Title: Proteome of the hypothalamus from high-fat-diet-fed male control mice [1-546 of 6009]

Hypothalami were taken from adult male C57BL/6J-background mice fed a high-fat, high-sucrose diet to induce obesity and analysed by label-free data-independent mass spectrometry. These animals were the Nestin-Cre controls, carrying Cre with intact alleles of the gene for inceptor, a receptor that terminates insulin and IGF1 receptor signalling. In the study they were compared with mice lacking inceptor in neural cells.

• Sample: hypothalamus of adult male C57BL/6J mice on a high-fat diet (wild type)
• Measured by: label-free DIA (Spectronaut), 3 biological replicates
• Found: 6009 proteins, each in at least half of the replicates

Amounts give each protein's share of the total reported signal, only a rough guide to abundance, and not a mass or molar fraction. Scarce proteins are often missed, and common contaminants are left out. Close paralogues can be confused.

rank	gene_name	protein_id	amount (%)
1	Ckb	Q04447	9.9
2	Tuba4a	P68368	2.5
3	Actb/Actg1	P60710	2.1
4	Tubb4b	P68372	2.1
5	Dpysl2	O08553	1.6
6	Atp5f1b	P56480	1.5
7	Tubb2a	Q7TMM9	1.1
8	Atp1b1	P14094	0.85
9	Hsp90ab1	P11499	0.85
10	H4c1	P62806	0.71
11	Gapdh	P16858	0.7
12	Mbp	P04370	0.65
13	Stxbp1	O08599	0.65
14	Ywhaz	P63101	0.59
15	Slc25a5	P51881	0.57
16	Mdh1	P14152	0.54
17	Pkm	P52480	0.52
18	Sptbn1	Q62261	0.52
19	Atp5a1	D3Z6F5	0.49
20	Arhgdia	Q99PT1	0.49
21	Tpi1	P17751	0.48
22	Atp1a2	Q6PIE5	0.47
23	Aldoa	P05064	0.47
24	Mdh2	P08249	0.47
25	Tuba1c	P68373	0.46
26	Rps27a	P62983	0.45
27	Calm1/Calm2/Calm3	P0DP26	0.45
28	Atp6v1a	P50516	0.43
29	Cltc	Q68FD5	0.4
30	Hspa8	P63017	0.4
31	Cycs	P62897	0.39
32	Ywhae	P62259	0.38
33	Got2	P05202	0.36
34	Pcsk1n	Q9QXV0	0.36
35	Mif	P34884	0.35
36	Sod1	P08228	0.34
37	Crmp1	Q6P1J1	0.34
38	Gpi	P06745	0.33
39	Thy1	P01831	0.32
40	Gnb1	P62874	0.32
41	Nme1	P15532	0.31
42	Ywhag	P61982	0.29
43	Nsf	P46460	0.29
44	Dnm1	P39053	0.29
45	Eno1	P17182	0.29
46	Gnao1	P18872	0.28
47	Cnp	P16330	0.27
48	Eef1a1	P10126	0.27
49	Hspe1	Q64433	0.27
50	Tubb5	P99024	0.27
51	Gnb2	P62880	0.27
52	Idh3a	Q9D6R2	0.27
53	Lsamp	Q8BLK3	0.26
54	Atp6v0d1	P51863	0.26
55	Cfl1	P18760	0.25
56	Prdx5	P99029	0.25
57	Slc25a4	P48962	0.25
58	Ndufa4	Q62425	0.24
59	Got1	P05201	0.24
60	Sirpa	P97797	0.24
61	Cox6c	Q9CPQ1	0.23
62	Cs	Q9CZU6	0.23
63	Slc6a11	P31650	0.23
64	Arf3/Arf1	P61205	0.23
65	Plp1	P60202	0.23
66	Ldhb	P16125	0.22
67	Atp5pd	Q9DCX2	0.21
68	Hspd1	P63038	0.21
69	Hpcal4	Q8BGZ1	0.21
70	Pgk1	P09411	0.21
71	Vdac1	Q60932	0.21
72	Ldha	P06151	0.21
73	Snca	O55042	0.21
74	Atp5c1	A2AKU9	0.2
75	Septin5	A0A338P769	0.19
76	Tubb3	Q9ERD7	0.19
77	Ncam1	P13595	0.19
78	Glud1	P26443	0.19
79	Ca2	P00920	0.19
80	Slc25a3	Q8VEM8	0.19
81	H2bc14/H2bc9/H2bc18/…	P10854	0.18
82	Ddah1	Q9CWS0	0.17
83	Atp5mf	P56135	0.17
84	Pebp1	P70296	0.17
85	Basp1	Q91XV3	0.17
86	Stip1	Q60864	0.17
87	Usp5	Q3U4W8	0.17
88	Mag	P20917	0.16
89	Pgam1	Q9DBJ1	0.16
90	Ap2s1	P62743	0.16
91	Slc25a12	Q8BH59	0.16
92	Txn	P10639	0.16
93	Rtn3	Q9ES97	0.16
94	Hnrnpk	P61979	0.15
95	Ndufv1	Q91YT0	0.15
96	Cox6b1	P56391	0.15
97	Otub1	Q7TQI3	0.15
98	H2ac20/Hist2h2aa1	Q64523	0.15
99	Pfkm	P47857	0.14
100	Vdac2	Q60930	0.14
101	Epb41l3	D0VYV6	0.14
102	Aco2	Q99KI0	0.14
103	Bhmt	O35490	0.14
104	Sh3glb2	Q8R3V5	0.14
105	Snap25	P60879	0.14
106	Ckmt1	P30275	0.14
107	Vps45	P97390	0.14
108	Wdr1	O88342	0.14
109	Ndufa7	Q9Z1P6	0.13
110	Cend1	Q9JKC6	0.13
111	Ube2v2	Q9D2M8	0.13
112	Mog	Q61885	0.13
113	Suclg1	Q9WUM5	0.12
114	Glul	P15105	0.12
115	Ap2m1	P84091	0.12
116	Ppia	P17742	0.12
117	Prdx6	Q6GT24	0.12
118	Stmn1	P54227	0.12
119	Dld	O08749	0.12
120	Ndrg2	Q9QYG0	0.12
121	Cadm3	Q99N28	0.12
122	Uqcrc1	Q9CZ13	0.12
123	Fh	P97807	0.11
124	Gstm1	P10649	0.11
125	Hsp90aa1	P07901	0.11
126	Cox4i1	P19783	0.11
127	Cox7a2	P48771	0.11
128	Atp6v1e1	P50518	0.11
129	Sv2a	Q9JIS5	0.11
130	Ywhab	Q9CQV8	0.11
131	Camk2a	F8WIS9	0.11
132	Slc25a22	Q9D6M3	0.11
133	Atp6v0a1	Q9Z1G4	0.1
134	Anxa6	F8WIT2	0.1
135	Fkbp1a	P26883	0.1
136	Sptan1	A3KGU9	0.1
137	Dynll1	P63168	0.1
138	Sirt2	Q8VDQ8	0.1
139	Aldh2	P47738	0.1
140	Atp1a1	Q8VDN2	0.1
141	Dbi	P31786	0.1
142	Gad2	P48320	0.1
143	Trim2	Q9ESN6	0.099
144	Cbr3	Q8K354	0.099
145	Uba1	Q02053	0.098
146	Alg6	Q3TAE8	0.097
147	Hk1	P17710	0.097
148	Fth1	P09528	0.097
149	Ap2a1	P17426	0.096
150	Hint1	P70349	0.095
151	Canx	P35564	0.094
152	Ndufs1	Q91VD9	0.094
153	Ndufa10	Q99LC3	0.094
154	Rps9	Q6ZWN5	0.094
155	Cisd1	Q91WS0	0.093
156	Amph	Q7TQF7	0.093
157	Nptn	P97300	0.093
158	Hnrnpa3	Q8BG05	0.093
159	Ptpn4	Q9WU22	0.092
160	Ndufv2	Q9D6J6	0.092
161	Ndufa9	Q9DC69	0.091
162	Vcp	Q01853	0.091
163	Ube2n	P61089	0.09
164	Atp5f1d	Q9D3D9	0.09
165	Ran	P62827	0.09
166	Ppp3ca	P63328	0.09
167	Ogdh	Q60597	0.089
168	Prdx1	P35700	0.089
169	Ptprz1	B9EKR1	0.088
170	Abat	P61922	0.088
171	Uqcrb	Q9D855	0.088
172	Lin7a	Q8JZS0	0.088
173	Slc32a1	O35633	0.088
174	Pacsin1	Q61644	0.087
175	Uqcrc2	Q9DB77	0.087
176	Pura	P42669	0.085
177	Tkt	P40142	0.085
178	Btbd17	Q9DB72	0.085
179	Qdpr	Q8BVI4	0.084
180	Hadhb	Q99JY0	0.083
181	Fxyd6	Q9D164	0.083
182	Nefm	P08553	0.082
183	Tmsb4x	P20065	0.082
184	Asrgl1	Q8C0M9	0.082
185	Dync1h1	Q9JHU4	0.081
186	Marcks	P26645	0.079
187	Dnm1l	Q8K1M6	0.079
188	Eif5a	P63242	0.079
189	Rpl7a	P12970	0.078
190	Dlst	Q9D2G2	0.075
191	Maob	Q8BW75	0.075
192	Kras	P32883	0.075
193	Atp5mg	Q9CPQ8	0.074
194	Rhoa	Q9QUI0	0.074
195	Cadps2	Q8BYR5	0.073
196	Npepps	Q11011	0.073
197	Napg	Q9CWZ7	0.073
198	Gsta4	P24472	0.073
199	Sncb	Q91ZZ3	0.072
200	Gnai2	P08752	0.072
201	Pafah1b2	Q61206	0.072
202	Tf	Q921I1	0.072
203	Dpysl5	Q9EQF6	0.072
204	Hsp90b1	P08113	0.071
205	Atp5pb	Q9CQQ7	0.071
206	Snap91	Q61548	0.071
207	Cox5a	P12787	0.071
208	Vsnl1	P62761	0.07
209	Rtn1	Q8K0T0	0.068
210	Hnrnpl	G5E924	0.068
211	Tubb4a	Q9D6F9	0.068
212	Atp6v1b2	P62814	0.067
213	Dnm3	Q8BZ98	0.067
214	Cplx2	P84086	0.067
215	Tomm70	Q9CZW5	0.067
216	Ppp2r1a	Q76MZ3	0.067
217	Ncald	Q91X97	0.067
218	Hspa5	P20029	0.066
219	Uqcrh	P99028	0.066
220	Ndufa13	Q9ERS2	0.065
221	Syngr1	O55100	0.065
222	Ak1	Q9R0Y5	0.064
223	Septin7	O55131	0.064
224	Syp	Q62277	0.064
225	Apoa1	Q00623	0.064
226	Ndufs2	Q91WD5	0.064
227	Cox5b	P19536	0.064
228	Mtco2	P00405	0.063
229	Bin1	O08539	0.063
230	Immt	Q8CAQ8	0.063
231	Sod2	P09671	0.062
232	Cfl2	P45591	0.062
233	Atp5po	Q9DB20	0.061
234	Hspa9	P38647	0.061
235	Pgm1	Q9D0F9	0.061
236	Omg	Q63912	0.06
237	Lancl1	O89112	0.06
238	Pdha1	P35486	0.06
239	Septin11	Q8C1B7	0.06
240	Cryab	P23927	0.06
241	Ank2	Q8C8R3	0.059
242	Atic	Q9CWJ9	0.059
243	Cldn11	Q60771	0.059
244	Tufm	Q8BFR5	0.059
245	Ndufs5	Q99LY9	0.058
246	Slc3a2	P10852	0.058
247	Pafah1b1	P63005	0.058
248	Rab11b	P46638	0.058
249	Anxa5	P48036	0.058
250	Gdi2	Q61598	0.058
251	Calr	P14211	0.058
252	Fahd2a	Q3TC72	0.058
253	Uqcrfs1	Q9CR68	0.058
254	Sar1a	Q99JZ4	0.058
255	Glo1	Q9CPU0	0.057
256	Syt5	Q9R0N5	0.057
257	Pygm	Q9WUB3	0.057
258	Dctn1	O08788	0.057
259	Set	Q9EQU5	0.057
260	Ywhaq	P68254	0.056
261	Tagln3	Q9R1Q8	0.055
262	Clta	O08585	0.055
263	Prdx2	Q61171	0.055
264	Gstm5	P48774	0.055
265	Capza2	P47754	0.055
266	Tuba3a	P05214	0.055
267	Hagh	Q99KB8	0.055
268	Vdac3	Q60931	0.055
269	Sdha	Q8K2B3	0.055
270	Fabp3	P11404	0.055
271	Timm9	Q9WV98	0.055
272	Ndufa12	Q7TMF3	0.055
273	Opa1	P58281	0.054
274	Atp1b2	P14231	0.054
275	Rab3a	P63011	0.054
276	Gm20390	E9PZF0	0.054
277	Psmb6	Q60692	0.053
278	Ap2b1	Q9DBG3	0.053
279	Rab1a	P62821	0.053
280	Pgrmc1	O55022	0.052
281	Sparcl1	P70663	0.052
282	Pitpna	P53810	0.052
283	Pck2	Q8BH04	0.052
284	Rap1a	P62835	0.052
285	Cct2	P80314	0.052
286	Ptpa	P58389	0.052
287	Phgdh	Q61753	0.051
288	Ndufa8	Q9DCJ5	0.051
289	Hnrnpa2b1	O88569	0.051
290	Idh3g	P70404	0.05
291	Myh10	Q5SV64	0.05
292	Acot7	Q91V12	0.05
293	Prkacb	P68181	0.049
294	Scg2	Q03517	0.049
295	Sri	Q6P069	0.049
296	Pals2	Q9JLB0	0.049
297	Csrp1	P97315	0.049
298	Eef1d	A0A0R4J1E2	0.048
299	Ptges3	Q9R0Q7	0.048
300	Gfap	P03995	0.048
301	Sh3bgrl3	Q91VW3	0.048
302	Nfasc	E9PW06	0.047
303	Etfdh	Q921G7	0.047
304	Cct6a	P80317	0.047
305	Ndufs4	Q9CXZ1	0.047
306	Hdhd2	Q3UGR5	0.047
307	Rpn1	Q91YQ5	0.046
308	Atp5mk	Q78IK2	0.046
309	Tuba8	Q9JJZ2	0.046
310	Rps18	P62270	0.045
311	Pdia3	P27773	0.045
312	Cadm4	Q8R464	0.045
313	Cct4	P80315	0.045
314	Cd81	P35762	0.045
315	Pdxk	Q8K183	0.045
316	Mapt	A2A5Y6	0.045
317	Phb2	O35129	0.044
318	Slc25a11	Q9CR62	0.044
319	Prkce	P16054	0.044
320	Usp9x	P70398	0.044
321	Mtch2	Q791V5	0.044
322	Pfn2	Q9JJV2	0.044
323	Hnrnpa1	P49312	0.044
324	Rab10	P61027	0.044
325	Rala	P63321	0.043
326	Ndufs7	Q9DC70	0.043
327	Impa1	O55023	0.043
328	Septin3	Q9Z1S5	0.043
329	Negr1	Q80Z24	0.043
330	Arpc1a	Q9R0Q6	0.043
331	Etfb	Q9DCW4	0.043
332	Ahcy	P50247	0.042
333	Mapre3	D3Z6G3	0.042
334	C1qbp	O35658	0.042
335	Rdx	P26043	0.042
336	Gsto1	O09131	0.042
337	Stx16	Q8BVI5	0.042
338	Prkar2a	A0A0A6YX73	0.042
339	Rab7a	P51150	0.042
340	Rps4x	P62702	0.042
341	Fabp7	P51880	0.041
342	Pdhb	Q9D051	0.041
343	Vapa	Q9WV55	0.041
344	Cbr1	P48758	0.041
345	Fscn1	Q61553	0.041
346	Phb1	P67778	0.041
347	Sucla2	Q9Z2I9	0.041
348	Sdhb	Q9CQA3	0.041
349	Rpl26	P61255	0.041
350	Apoe	P08226	0.041
351	Slc12a5	Q91V14	0.04
352	Pcmt1	P23506	0.04
353	Tollip	Q9QZ06	0.04
354	Psmd6	Q99JI4	0.04
355	Prkar2b	P31324	0.04
356	Stx1a	O35526	0.039
357	Dpysl4	O35098	0.039
358	Samm50	Q8BGH2	0.039
359	Nefl	P08551	0.039
360	Ndufb9	Q9CQJ8	0.039
361	Hnrnpab	Q99020	0.039
362	Arpc5l	Q9D898	0.039
363	Tcp1	P11983	0.039
364	Ddx5	Q61656	0.038
365	Traf3	Q60803	0.038
366	Arfgap1	V9GWV1	0.038
367	Pip4k2b	Q80XI4	0.038
368	Opcml	G5E8G3	0.038
369	Gpd2	Q64521	0.037
370	Acat1	Q8QZT1	0.037
371	Prepl	Q8C167	0.037
372	Ly6h	Q9WUC3	0.037
373	Hspa12a	Q8K0U4	0.037
374	Rph3a	P47708	0.037
375	Efhd2	Q8C845	0.037
376	Hspa4	Q3U2G2	0.037
377	Macroh2a1	Q9QZQ8	0.037
378	Camk2b	Q5SVJ0	0.036
379	Crip2	Q9DCT8	0.036
380	Mtco1	P00397	0.036
381	Eef1g	Q9D8N0	0.036
382	Gstp1	P19157	0.036
383	Dctn2	Q99KJ8	0.036
384	Tppp	Q7TQD2	0.036
385	Ppp3cb	P48453	0.036
386	Synj1	Q8CHC4	0.035
387	Gda	Q9R111	0.035
388	Necap1	Q9CR95	0.035
389	Wars1	P32921	0.035
390	Psat1	Q99K85	0.035
391	Eif4a2	P10630	0.035
392	Pdia4	P08003	0.035
393	G6pdx	Q00612	0.035
394	Dars1	Q922B2	0.035
395	Ndufs6	P52503	0.035
396	Rpl15	Q9CZM2	0.035
397	Skp1	Q9WTX5	0.034
398	Itih3	Q61704	0.034
399	Ranbp1	P34022	0.034
400	Tmx4	Q8C0L0	0.034
401	Aldh4a1	Q8CHT0	0.034
402	Pygb	Q8CI94	0.034
403	Ppp3r1	Q63810	0.034
404	Nsfl1c	Q9CZ44	0.034
405	Vat1	Q62465	0.033
406	Rpl10a	A0A3B2WBL1	0.033
407	Cltb	Q6IRU5	0.033
408	Mapk1	P63085	0.033
409	Ermn	Q5EBJ4	0.033
410	Cyb5b	Q9CQX2	0.033
411	Glrx3	Q9CQM9	0.032
412	Cox6a1	P43024	0.032
413	Aqp4	P55088	0.032
414	Hpcal1	P62748	0.032
415	Gm20441	G3UYJ7	0.032
416	H1-2	P15864	0.032
417	H1-4	P43274	0.032
418	Rpl27a	P14115	0.032
419	Mthfd1	Q922D8	0.032
420	Ywhah	P68510	0.032
421	Cse1l	Q9ERK4	0.031
422	Tpm3	D3Z6I8	0.031
423	Rpl24	Q8BP67	0.031
424	Fus	P56959	0.031
425	Dpp10	A0A5F8MPK1	0.031
426	Rpl12	P35979	0.031
427	Ndufb4	Q9CQC7	0.031
428	Akr1a1	Q9JII6	0.03
429	Ppp2cb/Ppp2ca	P62715	0.03
430	Sfxn5	Q925N0	0.03
431	Rps25	P62852	0.03
432	Ap2a2	P17427	0.03
433	Psmb4	P99026	0.03
434	Rhob	P62746	0.03
435	Scamp5	Q9JKD3	0.03
436	Ndufs8	Q8K3J1	0.03
437	Bcas1	Q80YN3	0.03
438	Ppp5c	Q60676	0.03
439	Fam162a	Q9D6U8	0.03
440	Letm1	Q9Z2I0	0.03
441	Abhd12	Q99LR1	0.03
442	Aldh5a1	Q8BWF0	0.029
443	Atp6v1c1	Q9Z1G3	0.029
444	Por	P37040	0.029
445	Taldo1	Q93092	0.029
446	Apoa4	P06728	0.029
447	Camk2d	Q6PHZ2	0.029
448	Pabpc1	P29341	0.029
449	Atp8a1	P70704	0.029
450	Dstn	Q9R0P5	0.029
451	Scrn1	Q9CZC8	0.029
452	Oxct1	Q9D0K2	0.029
453	Atp6v1f	Q9D1K2	0.029
454	Oat	P29758	0.029
455	Slc1a2	P43006	0.029
456	Atl1	Q8BH66	0.029
457	Rpl6	P47911	0.028
458	Hras	Q61411	0.028
459	Get3	O54984	0.028
460	Adam23	Q9R1V7	0.028
461	Pcx	E9QPD7	0.028
462	Ppp1r7	Q3UM45	0.028
463	Prrt2	E9PUL5	0.028
464	Cyb5r1	Q9DB73	0.028
465	Calb1	P12658	0.028
466	Pfkp	Q9WUA3	0.028
467	Snx1	Q9WV80	0.028
468	Ppa1	Q9D819	0.028
469	Cdc42	P60766	0.028
470	Pde2a	Q922S4	0.028
471	Lgi1	Q9JIA1	0.027
472	Slc1a4	O35874	0.027
473	Atp2b3	A2ALL9	0.027
474	Ube2m	P61082	0.027
475	Pdcd5	P56812	0.027
476	Gap43	P06837	0.027
477	Hnrnph1	O35737	0.027
478	Atp5pf	P97450	0.027
479	Dcun1d4	Q8CCA0	0.027
480	Ehd3	Q9QXY6	0.027
481	Txnl1	Q8CDN6	0.027
482	Ppa2	Q91VM9	0.027
483	Arg1	Q61176	0.027
484	Coro1b	Q9WUM3	0.026
485	Actr2	P61161	0.026
486	Cdk5	P49615	0.026
487	Sacm1l	Q9EP69	0.026
488	Glod4	Q9CPV4	0.026
489	Grhpr	Q91Z53	0.026
490	Rab14	Q91V41	0.026
491	Epb41l2	O70318	0.026
492	Snap47	Q8R570	0.026
493	Vps29	Q9QZ88	0.026
494	Hars1	Q61035	0.026
495	Uchl1	Q9R0P9	0.026
496	Lta4h	P24527	0.026
497	Auh	Q9JLZ3	0.026
498	Actr3	Q99JY9	0.026
499	Uqcrq	Q9CQ69	0.026
500	Lap3	Q9CPY7	0.026
501	Srsf3	P84104	0.026
502	Nedd8	P29595	0.025
503	Apoo	Q9DCZ4	0.025
504	Pepd	Q11136	0.025
505	Txndc17	Q9CQM5	0.025
506	Hmgn2	P09602	0.025
507	Acat2	Q8CAY6	0.025
508	Mpst	Q99J99	0.025
509	Slc6a12	Q8VCS9	0.025
510	Ndufb7	Q9CR61	0.025
511	Eef2	P58252	0.025
512	Rufy3	Q9D394	0.025
513	Pgd	Q9DCD0	0.025
514	Psma7	Q9Z2U0	0.025
515	Maoa	Q64133	0.025
516	Lgalsl	Q8VED9	0.025
517	Ddx39b	Q9Z1N5	0.025
518	Slc6a1	P31648	0.025
519	Rpl28	P41105	0.025
520	Gpm6a	P35802	0.025
521	Fabp5	Q05816	0.024
522	Idh1	O88844	0.024
523	Prkar1a	Q9DBC7	0.024
524	Gatd3	Q9D172	0.024
525	Cttn	Q60598	0.024
526	Lmna	P48678	0.024
527	Bcan	Q61361	0.024
528	Hnrnpr	Q8VHM5	0.024
529	Cul3	Q9JLV5	0.024
530	Pcbp2	Q61990	0.024
531	Matr3	Q8K310	0.024
532	Ube2l3	P68037	0.024
533	Slc6a9	P28571	0.023
534	Rps13	P62301	0.023
535	Blvra	Q9CY64	0.023
536	Gdap1l1	Q8VE33	0.023
537	Rab21	P35282	0.023
538	Impact	O55091	0.023
539	Phpt1	Q9DAK9	0.023
540	Ndufb6	Q3UIU2	0.023
541	Nckipsd	Q9ESJ4	0.023
542	Rpsa	P14206	0.023
543	Wdr7	Q920I9	0.023
544	Ralgapb	Q8BQZ4	0.023
545	Dpp6	E9PWX1	0.023
546	Arf5	P84084	0.023

Brain-type creatine kinase, tubulins, the axonal guidance protein DPYSL2, the synaptic vesicle regulator STXBP1 and myelin basic protein rank high, as expected for neural tissue. ProSAAS, a chaperone and inhibitor of the prohormone convertase that processes neuropeptides, also ranks high. Haemoglobin and albumin come from blood retained in the tissue.